== pcnB – Poly(A) polymerase I, Pseudomonas aeruginosa [Q9HV72] ==

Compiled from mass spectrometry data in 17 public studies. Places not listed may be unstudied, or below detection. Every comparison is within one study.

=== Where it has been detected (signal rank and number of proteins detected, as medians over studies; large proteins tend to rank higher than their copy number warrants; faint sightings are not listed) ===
• cultured cells (Pseudomonas aeruginosa with Pseudomonas phage phiKZ) | rank 310 of 3000 (2 studies, 200 to 420)
• cultured cells | rank 660 of 2800 (14 studies, middle half 580 to 1000)
• intracellular in epithelial cells (Pseudomonas aeruginosa with Homo sapiens) | rank 1200 of 4200 (1 study)
• cultured cells (Pseudomonas aeruginosa with Pseudomonas phage WCHPA-P1) | rank 1400 of 3400 (1 study)

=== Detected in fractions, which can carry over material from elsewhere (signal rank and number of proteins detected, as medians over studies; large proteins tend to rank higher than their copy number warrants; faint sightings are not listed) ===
• cultured cells, polyphosphate granule-enriched pellet | rank 110 of 720 (1 study)
• cultured cells, extracellular vesicles | rank 250 of 1800 (1 study)